# Macaca mulatta CTNNA2 (Catenin alpha-2) [F6YFG3]

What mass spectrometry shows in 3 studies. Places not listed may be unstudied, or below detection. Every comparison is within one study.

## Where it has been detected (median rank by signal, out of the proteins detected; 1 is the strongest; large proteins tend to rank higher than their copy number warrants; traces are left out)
  frontal pole | no. 670 of 6000 (1 study)
  supramarginal gyrus | no. 940 of 6200 (1 study)
  superior temporal gyrus | no. 1100 of 6000 (1 study)
  hippocampus | no. 1200 of 5800 (1 study)
  uterus | no. 1100 of 4800 (1 study)
  hypothalamus | no. 1400 of 6100 (1 study)
  dorsolateral prefrontal cortex | no. 660 of 1100 (1 study)
  entorhinal cortex | no. 730 of 1300 (1 study)
  pituitary gland | no. 3500 of 7200 (1 study)
  spleen | no. 3900 of 6400 (1 study)

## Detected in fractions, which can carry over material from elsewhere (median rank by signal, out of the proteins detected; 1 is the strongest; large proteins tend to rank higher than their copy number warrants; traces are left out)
  lens nucleus, water-insoluble fraction | no. 57 of 270 (1 study)

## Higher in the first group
  water-insoluble vs water-soluble fraction, young [lens nucleus of female rhesus macaques]: 4.1x (n=4)